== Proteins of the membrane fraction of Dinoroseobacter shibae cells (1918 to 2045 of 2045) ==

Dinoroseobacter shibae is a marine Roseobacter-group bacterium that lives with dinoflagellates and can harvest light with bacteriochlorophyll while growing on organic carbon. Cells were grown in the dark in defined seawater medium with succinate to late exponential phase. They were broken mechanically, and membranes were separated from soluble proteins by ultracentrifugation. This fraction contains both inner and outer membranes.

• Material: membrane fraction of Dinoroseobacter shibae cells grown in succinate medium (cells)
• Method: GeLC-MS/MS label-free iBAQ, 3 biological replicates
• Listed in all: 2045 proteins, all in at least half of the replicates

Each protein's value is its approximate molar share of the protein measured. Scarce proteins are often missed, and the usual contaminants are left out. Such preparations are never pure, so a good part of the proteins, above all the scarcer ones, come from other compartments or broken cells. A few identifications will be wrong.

• Dshi_1893 LOV-regulator, Blue-light sensing[Dinoroseobacter shibae DFL-12 DSM 16493]; 8.2 ppm
• Dshi_1614 hypothetical protein[Dinoroseobacter shibae DFL-12 DSM 16493]; 8.2 ppm
• Dshi_0802 tripartite ATP-independent periplasmic[Dinoroseobacter shibae DFL-12 DSM 16493]; 8.1 ppm, found in 2 of 3
• Dshi_1155 uroporphyrin-III C-methyltransferase[Dinoroseobacter shibae DFL-12 DSM 16493]; 8.1 ppm
• Dshi_1550 putative regulatory protein[Dinoroseobacter shibae DFL-12 DSM 16493]; 8 ppm
• Dshi_1946 permease component of branched-chain amino acid[Dinoroseobacter shibae DFL-12 DSM 16493]; 8 ppm, found in 2 of 3
• Dshi_3579 Glycosyl transferase family 2; 8 ppm, found in 2 of 3
• Dshi_2896 FAD-binding oxidoreductase/transferase[Dinoroseobacter shibae DFL-12 DSM 16493]; 8 ppm, found in 2 of 3
• rbfA Ribosome-binding factor A; 8 ppm, found in 2 of 3
• Dshi_2142 putative ferric uptake regulation protein[Dinoroseobacter shibae DFL-12 DSM 16493]; 7.9 ppm, found in 2 of 3
• Dshi_1152 phosphoadenosine phosphosulfate reductase[Dinoroseobacter shibae DFL-12 DSM 16493]; 7.9 ppm, found in 2 of 3
• Dshi_3449 dephospho-CoA kinase[Dinoroseobacter shibae DFL-12 DSM 16493]; 7.9 ppm, found in 2 of 3
• Dshi_0478 extracellular solute-binding protein family 3[Dinoroseobacter shibae DFL-12 DSM 16493]; 7.8 ppm
• Dshi_1516 NIF system FeS cluster assembly NifU N-terminal domain-containing protein; 7.8 ppm, found in 2 of 3
• Dshi_1069 Fe-S metabolism associated SufE[Dinoroseobacter shibae DFL-12 DSM 16493]; 7.8 ppm, found in 2 of 3
• Dshi_2706 putative major facilitator superfamily (MFS)[Dinoroseobacter shibae DFL-12 DSM 16493]; 7.6 ppm, found in 2 of 3
• Dshi_2685 glyceraldehyde-3-phosphate dehydrogenase[Dinoroseobacter shibae DFL-12 DSM 16493]; 7.6 ppm, found in 2 of 3
• Dshi_0607 TRAP dicarboxylate transporter- DctP subunit[Dinoroseobacter shibae DFL-12 DSM 16493]; 7.6 ppm, found in 2 of 3
• Dshi_2224 putative polar amino acid ABC transporter[Dinoroseobacter shibae DFL-12 DSM 16493]; 7.6 ppm, found in 2 of 3
• Dshi_0136 cytosolic glycerophosphoryl diester[Dinoroseobacter shibae DFL-12 DSM 16493]; 7.5 ppm, found in 2 of 3
• Dshi_0930 sodium/hydrogen exchanger[Dinoroseobacter shibae DFL-12 DSM 16493]; 7.5 ppm, found in 2 of 3
• dapB 4-hydroxy-tetrahydrodipicolinate reductase; 7.5 ppm, found in 2 of 3
• Dshi_1230 kynureninase[Dinoroseobacter shibae DFL-12 DSM 16493]; 7.4 ppm, found in 2 of 3
• Dshi_1409 Flagellar motor switch protein FliN-like C-terminal domain-containing protein; 7.4 ppm
• Dshi_3297 histone deacetylase family protein[Dinoroseobacter shibae DFL-12 DSM 16493]; 7.3 ppm, found in 2 of 3
• Dshi_0921 DNA-directed DNA polymerase[Dinoroseobacter shibae DFL-12 DSM 16493]; 7.2 ppm, found in 2 of 3
• Dshi_1227 malate synthase G[Dinoroseobacter shibae DFL-12 DSM 16493]; 7.1 ppm
• aat Leucyl/phenylalanyl-tRNA--protein transferase; 7 ppm, found in 2 of 3
• Dshi_2871 putative thiol ester dehydrase/isomerase[Dinoroseobacter shibae DFL-12 DSM 16493]; 7 ppm, found in 2 of 3
• Dshi_1223 aminopeptidase N[Dinoroseobacter shibae DFL-12 DSM 16493]; 6.9 ppm
• Dshi_0233 putative citrate transporter[Dinoroseobacter shibae DFL-12 DSM 16493]; 6.8 ppm, found in 2 of 3
• Dshi_3468 peptide methionine sulfoxide reductase[Dinoroseobacter shibae DFL-12 DSM 16493]; 6.8 ppm, found in 2 of 3
• Dshi_2720 putative endonuclease/exonuclease/phosphatase[Dinoroseobacter shibae DFL-12 DSM 16493]; 6.7 ppm
• Dshi_3323 transcriptional regulator[Dinoroseobacter shibae DFL-12 DSM 16493]; 6.7 ppm, found in 2 of 3
• Dshi_4167 sulfatase[Dinoroseobacter shibae DFL-12 DSM 16493]; 6.7 ppm
• Dshi_1714 ABC-transporter ATP-binding protein[Dinoroseobacter shibae DFL-12 DSM 16493]; 6.5 ppm, found in 2 of 3
• Dshi_2115 sarcosine oxidase subunit alpha[Dinoroseobacter shibae DFL-12 DSM 16493]; 6.5 ppm
• Dshi_4114 dTDP-4-dehydrorhamnose 3,5-epimerase[Dinoroseobacter shibae DFL-12 DSM 16493]; 6.4 ppm, found in 2 of 3
• Dshi_1851 aconitate hydratase 1[Dinoroseobacter shibae DFL-12 DSM 16493]; 6.4 ppm
• Dshi_1849 nitrile hydratse subunit alpha[Dinoroseobacter shibae DFL-12 DSM 16493]; 6.4 ppm, found in 2 of 3
• Dshi_2541 transcriptional regulator[Dinoroseobacter shibae DFL-12 DSM 16493]; 6.4 ppm, found in 2 of 3
• Dshi_2013 HAD-superfamily hydrolase; 6.4 ppm, found in 2 of 3
• Dshi_3898 alpha amylase catalytic region[Dinoroseobacter shibae DFL-12 DSM 16493]; 6.4 ppm
• Dshi_1355 binding-protein-dependent transport systems[Dinoroseobacter shibae DFL-12 DSM 16493]; 6.3 ppm, found in 2 of 3
• Dshi_1052 spermidine/putrescine-binding periplasmic[Dinoroseobacter shibae DFL-12 DSM 16493]; 6.3 ppm, found in 2 of 3
• leuD 3-isopropylmalate dehydratase small subunit; 6.3 ppm, found in 2 of 3
• tsaD tRNA N6-adenosine threonylcarbamoyltransferase; 6.3 ppm, found in 2 of 3
• Dshi_2938 conserved hypohtetical protein[Dinoroseobacter shibae DFL-12 DSM 16493]; 6.2 ppm
• Dshi_3554 adenylate kinase[Dinoroseobacter shibae DFL-12 DSM 16493]; 6.2 ppm, found in 2 of 3
• Dshi_1554 putative isomerase[Dinoroseobacter shibae DFL-12 DSM 16493]; 6.2 ppm, found in 2 of 3
• Dshi_3451 septum formation protein[Dinoroseobacter shibae DFL-12 DSM 16493]; 6.1 ppm
• Dshi_3144 sugar ABC transporter, periplasmic sugar-binding[Dinoroseobacter shibae DFL-12 DSM 16493]; 6.1 ppm, found in 2 of 3
• Dshi_1707 putative acyl-CoA N-acyltransferases (Nat)[Dinoroseobacter shibae DFL-12 DSM 16493]; 6 ppm, found in 2 of 3
• Dshi_1971 putative TRAP-transporter extracellular[Dinoroseobacter shibae DFL-12 DSM 16493]; 5.8 ppm, found in 2 of 3
• Dshi_3565 arginine biosynthesis bifunctional protein ArgJ[Dinoroseobacter shibae DFL-12 DSM 16493]; 5.7 ppm, found in 2 of 3
• Dshi_0993 TRAP transporter solute receptor[Dinoroseobacter shibae DFL-12 DSM 16493]; 5.7 ppm, found in 2 of 3
• Dshi_1605 lytic murein transglycosylase[Dinoroseobacter shibae DFL-12 DSM 16493]; 5.7 ppm, found in 2 of 3
• Dshi_2526 putative sulfide quinone-rductase[Dinoroseobacter shibae DFL-12 DSM 16493]; 5.7 ppm
• Dshi_3631 transcriptional regulator[Dinoroseobacter shibae DFL-12 DSM 16493]; 5.6 ppm, found in 2 of 3
• Dshi_2395 transcriptional regulator[Dinoroseobacter shibae DFL-12 DSM 16493]; 5.6 ppm, found in 2 of 3
• Dshi_1510 ATP-dependent DNA helicase[Dinoroseobacter shibae DFL-12 DSM 16493]; 5.6 ppm
• Dshi_1761 putative acyltransferase[Dinoroseobacter shibae DFL-12 DSM 16493]; 5.6 ppm, found in 2 of 3
• Dshi_3663 putative membrane protein of unknown function[Dinoroseobacter shibae DFL-12 DSM 16493]; 5.6 ppm, found in 2 of 3
• Dshi_1370 dihydropyrimidinase[Dinoroseobacter shibae DFL-12 DSM 16493]; 5.5 ppm
• Dshi_1183 Cytoskeleton protein RodZ-like C-terminal domain-containing protein; 5.5 ppm, found in 2 of 3
• Dshi_2769 5-formyltetrahydrofolate cyclo-ligase; 5.5 ppm, found in 2 of 3
• Dshi_3972 Uncharacterized protein; 5.5 ppm, found in 2 of 3
• Dshi_2255 putative capsule polysaccharide export protein[Dinoroseobacter shibae DFL-12 DSM 16493]; 5.4 ppm
• Dshi_1993 putative glycosyltransferase[Dinoroseobacter shibae DFL-12 DSM 16493]; 5.2 ppm, found in 2 of 3
• Dshi_2697 putative high-affinity branched-chain amino acid[Dinoroseobacter shibae DFL-12 DSM 16493]; 5.1 ppm, found in 2 of 3
• Dshi_2100 putative integrase[Dinoroseobacter shibae DFL-12 DSM 16493]; 5.1 ppm, found in 2 of 3
• Dshi_3444 membrane-bound lytic murein transglycosylase A[Dinoroseobacter shibae DFL-12 DSM 16493]; 5 ppm
• Dshi_1823 HEPN domain-containing protein; 4.9 ppm, found in 2 of 3
• Dshi_3902 efflux transporter[Dinoroseobacter shibae DFL-12 DSM 16493]; 4.9 ppm, found in 2 of 3
• Dshi_3097 glutamate-cysteine ligase[Dinoroseobacter shibae DFL-12 DSM 16493]; 4.8 ppm, found in 2 of 3
• Dshi_2699 putative high-affinity branched-chain amino acid[Dinoroseobacter shibae DFL-12 DSM 16493]; 4.7 ppm, found in 2 of 3
• Dshi_2426 Peptidase S8/S53 domain-containing protein; 4.7 ppm
• Dshi_0530 ribose/xylose/arabinose/galactoside ABC-type[Dinoroseobacter shibae DFL-12 DSM 16493]; 4.7 ppm, found in 2 of 3
• Dshi_1119 DEAD/H associated domain protein[Dinoroseobacter shibae DFL-12 DSM 16493]; 4.7 ppm, found in 2 of 3
• Dshi_0782 tetratricopeptide TPR_2 repeat protein[Dinoroseobacter shibae DFL-12 DSM 16493]; 4.6 ppm, found in 2 of 3
• Dshi_2352 DUF1800 domain-containing protein; 4.6 ppm
• Dshi_3208 Uncharacterized protein; 4.6 ppm, found in 2 of 3
• Dshi_0121 Uncharacterized peroxidase-related enzyme; 4.5 ppm, found in 2 of 3
• Dshi_2445 transcriptional regulator[Dinoroseobacter shibae DFL-12 DSM 16493]; 4.4 ppm, found in 2 of 3
• Dshi_0158 cobaltochelatase[Dinoroseobacter shibae DFL-12 DSM 16493]; 4.3 ppm
• Dshi_3509 phytoene synthase[Dinoroseobacter shibae DFL-12 DSM 16493]; 4.3 ppm
• Dshi_2353 Twin-arginine translocation pathway signal; 4.2 ppm, found in 2 of 3
• truB tRNA pseudouridine synthase B; 4.2 ppm, found in 2 of 3
• Dshi_0586 capsule polysaccharide transport[Dinoroseobacter shibae DFL-12 DSM 16493]; 4.2 ppm, found in 2 of 3
• Dshi_0932 ATPase[Dinoroseobacter shibae DFL-12 DSM 16493]; 4.2 ppm
• Dshi_4198 transcriptional regulator, LysR family[Dinoroseobacter shibae DFL-12 DSM 16493]; 4.1 ppm, found in 2 of 3
• Dshi_0960 transcriptional regulator[Dinoroseobacter shibae DFL-12 DSM 16493]; 4.1 ppm, found in 2 of 3
• Dshi_0873 PEP-CTERM protein-sorting domain-containing protein; 4 ppm, found in 2 of 3
• Dshi_1274 periplasmic binding protein/LacI transcriptional[Dinoroseobacter shibae DFL-12 DSM 16493]; 3.9 ppm, found in 2 of 3
• Dshi_2853 alcohol dehydrogenase[Dinoroseobacter shibae DFL-12 DSM 16493]; 3.8 ppm, found in 2 of 3
• Dshi_2140 Cation/H+ exchanger transmembrane domain-containing protein; 3.6 ppm, found in 2 of 3
• Dshi_3085 putative acyl-CoA dehydrogenase family protein[Dinoroseobacter shibae DFL-12 DSM 16493]; 3.6 ppm
• Dshi_1924 putative TRAP transporter solute receptor[Dinoroseobacter shibae DFL-12 DSM 16493]; 3.5 ppm, found in 2 of 3
• dabA Probable inorganic carbon transporter subunit DabA; 3.5 ppm, found in 2 of 3
• Dshi_1527 PAS domain-containing protein; 3.4 ppm, found in 2 of 3
• Dshi_0028 A/G-specific adenine glycosylase[Dinoroseobacter shibae DFL-12 DSM 16493]; 3.3 ppm, found in 2 of 3
• Dshi_3987 Uncharacterized protein; 3.3 ppm, found in 2 of 3
• ddl D-alanine--D-alanine ligase; 3.2 ppm, found in 2 of 3
• Dshi_3655 TraG family protein/type IV secretion system[Dinoroseobacter shibae DFL-12 DSM 16493]; 3 ppm, found in 2 of 3
• Dshi_1300 propionyl-CoA carboxylase[Dinoroseobacter shibae DFL-12 DSM 16493]; 2.9 ppm, found in 2 of 3
• Dshi_1304 enoyl-CoA hydratase/isomerase[Dinoroseobacter shibae DFL-12 DSM 16493]; 2.9 ppm
• Dshi_3656 relaxase/mobilization nuclease family protein[Dinoroseobacter shibae DFL-12 DSM 16493]; 2.9 ppm, found in 2 of 3
• Dshi_3084 Sua5/YciO/YrdC/YwlC family protein[Dinoroseobacter shibae DFL-12 DSM 16493]; 2.8 ppm, found in 2 of 3
• Dshi_3989 relaxase/mobilization nuclease family protein[Dinoroseobacter shibae DFL-12 DSM 16493]; 2.8 ppm
• fmt Methionyl-tRNA formyltransferase; 2.7 ppm, found in 2 of 3
• Dshi_1092 carboxyvinyl-carboxyphosphonatephosphorylmutase[Dinoroseobacter shibae DFL-12 DSM 16493]; 2.7 ppm, found in 2 of 3
• Dshi_2635 Pentapeptide repeat protein; 2.6 ppm, found in 2 of 3
• Dshi_1904 AlgX/AlgJ SGNH hydrolase-like domain-containing protein; 2.5 ppm, found in 2 of 3
• Dshi_0903 Sulfatase-modifying factor enzyme-like domain-containing protein; 2.4 ppm, found in 2 of 3
• Dshi_2086 carbon monoxide dehydrogenase large chain[Dinoroseobacter shibae DFL-12 DSM 16493]; 2.3 ppm, found in 2 of 3
• Dshi_4027 phage integrase[Dinoroseobacter shibae DFL-12 DSM 16493]; 2.2 ppm, found in 2 of 3
• Dshi_0470 sulphur oxidation protein SoxZ[Dinoroseobacter shibae DFL-12 DSM 16493]; 2.2 ppm, found in 2 of 3
• Dshi_0992 type III restriction protein res subunit[Dinoroseobacter shibae DFL-12 DSM 16493]; 2.1 ppm, found in 2 of 3
• Dshi_3269 L-carnitine dehydratase/bile acid-inducible[Dinoroseobacter shibae DFL-12 DSM 16493]; 2.1 ppm, found in 2 of 3
• Dshi_1511 carboxypeptidase Taq[Dinoroseobacter shibae DFL-12 DSM 16493]; 2 ppm, found in 2 of 3
• Dshi_1746 HTH-type transcriptional regulator[Dinoroseobacter shibae DFL-12 DSM 16493]; 1.7 ppm, found in 2 of 3
• Dshi_3632 L-carnitine dehydratase/bile acid-inducible[Dinoroseobacter shibae DFL-12 DSM 16493]; 1.6 ppm, found in 2 of 3
• Dshi_1480 TRAP dicarboxylate transporter- DctP subunit[Dinoroseobacter shibae DFL-12 DSM 16493]; 1.6 ppm, found in 2 of 3
• Dshi_3070 methyltransferase type 11[Dinoroseobacter shibae DFL-12 DSM 16493]; 1.3 ppm, found in 2 of 3
• Dshi_2371 dihydroorotase[Dinoroseobacter shibae DFL-12 DSM 16493]; 1.2 ppm, found in 2 of 3
• atpF1 ATP synthase subunit b 1; 1.2 ppm, found in 2 of 3
• Dshi_4125 Uncharacterized protein; 0.85 ppm, found in 2 of 3
• Dshi_3007 alpha-mannosidase[Dinoroseobacter shibae DFL-12 DSM 16493]; 0.76 ppm, found in 2 of 3